RHTO_07480 (Phosphoenolpyruvate carboxykinase (ATP)), Rhodotorula toruloides [M7XSC4]

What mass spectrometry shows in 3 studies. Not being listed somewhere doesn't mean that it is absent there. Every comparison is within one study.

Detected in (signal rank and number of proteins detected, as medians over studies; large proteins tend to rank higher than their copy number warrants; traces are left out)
* cultured cells — #520 of 2800 (3 studies, 370 to 850)

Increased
* xylose vs glucose as sole carbon source [Rhodotorula toruloides CBS 14 cells grown in batch bioreactor cultures under nitrogen limitation]: 2× (n=3)
* 120 h stationary phase vs 48 h exponential phase [Rhodotorula toruloides cells grown on xylose in batch bioreactors]: 1.9× (n=3)
* 168 h late stationary phase vs 48 h exponential phase [Rhodotorula toruloides cells grown on xylose in batch bioreactors]: 2.3× (n=3)

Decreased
* adapted strain with 20 mmol/L H2O2 (171 h) vs parental strain without H2O2 (168 h), both in late stationary phase [Rhodotorula toruloides cells grown on xylose in batch bioreactors]: 1.8× (n=3)